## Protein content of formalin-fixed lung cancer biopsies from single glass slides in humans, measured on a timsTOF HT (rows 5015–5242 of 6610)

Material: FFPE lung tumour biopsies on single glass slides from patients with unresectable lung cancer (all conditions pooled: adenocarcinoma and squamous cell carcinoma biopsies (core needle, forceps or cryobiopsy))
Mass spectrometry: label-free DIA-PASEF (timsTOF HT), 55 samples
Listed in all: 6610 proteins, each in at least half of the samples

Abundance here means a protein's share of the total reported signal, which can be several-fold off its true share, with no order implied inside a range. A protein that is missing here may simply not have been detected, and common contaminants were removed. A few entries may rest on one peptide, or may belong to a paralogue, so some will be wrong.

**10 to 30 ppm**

ALG1
ALKBH5
ALOX12
ALOX15B
ANKRD13A
ARAF
ARHGEF40
ARMC1
ARMC6
ASAP2
ATL1
ATP11A
ATP13A3
AVL9
BABAM2
BLTP3A
BRCC3
BRMS1
BUD23
C12orf57
C16orf54
CACFD1
CACUL1
CALCOCO1
CAMSAP1
CBLL1
CCDC186
CDC42BPA
CEP135
CHD1
CLASP2
CLCN7
CLIC6
CMIP
COL28A1
COL8A2
CPN2
CRISP3
CSTF2T
CUTC
DCAF13
DCAF6
DDHD2
DDX50
DECR2
DENND1A
DGKZ
DHX37
DIS3L2
DPH5
EFHC1
EIF2D
ELOVL1
EPHB4
EVA1B
EXOC6
FCF1
FCN1
FGFR1OP2
FGR
FNBP4
FOCAD
FRYL
GGCX
GGT1
GNA12
GNPTAB
GPR107
GPRC5B
GRAMD4
HAAO
HARS2
HBG2
HGSNAT
HLTF
HMCN1
HSPA12A
IFT20
IGLV3-25
ILRUN
INPP5K
INTS5
IRF9
IRGQ
ITIH5
JAK1
JAM3
KATNA1
KIAA0930
KIF13A
KIFBP
KIRREL1
L3HYPDH
LAIR1
LAMA2
LCMT1
LENG1
LPIN2
LTN1
LUC7L
MAEA
MAN1A2
MAP3K20
MAP3K7
MBD4
MED16
MFSD5
MGAT5
MICOS13
MINDY1
MIOS
MLH1
MMAA
MNAT1
MPP7
MTA1
MYO5C
MZT2B
NAIP
NARS2
NAXD
NCKIPSD
NDEL1
NDUFAF7
NDUFB7
NECTIN2
NEO1
NIP7
NKAP
NME6
NMNAT3
NMRAL1
NPNT
OARD1
OAS1
OGFOD3
ORC4
OXSM
PAFAH1B2
PAG1
PALD1
PAXBP1
PCIF1
PDGFB
PET100
PGGT1B
PHACTR4
PIEZO1
PIK3CG
PLRG1
PLXND1
PODN
POGLUT3
PPP3CC
PSMB7
PSMG3
PZP
RASGRP2
RB1CC1
RBBP6
RBM15B
RFX5
RHPN2
RICTOR
RING1
RNF113A
RNF121
RNF220
RUNX1
SERPINA10
SGSM3
SHROOM2
SIGLEC7
SIRT3
SLC12A9
SLC9A6
SNX29
SOWAHC
SPATA18
SPATS2L
SPG11
SQLE
SRGAP2
ST3GAL1
ST6GAL1
STEEP1
STK38L
SUMF1
TERF2
THSD4
THTPA
TMCC3
TMEM201
TMEM263
TMEM63B
TMEM65
TMEM70
TNFRSF6B
TOP3B
TPST1
TPX2
TRAPPC10
TRAPPC8
TRMT11
TRPS1
TRRAP
TSPAN15
TTC39B
TTC9
TUBGCP4
UBAP1
UCK2
UNK
USF1
USP34
VAV2
VCPIP1
VPS25
VPS37B
VRK2
WDR45B
XPO4
ZBED1
ZBTB8OS
ZC3H7B
ZNF148
ZNF511
ZNF592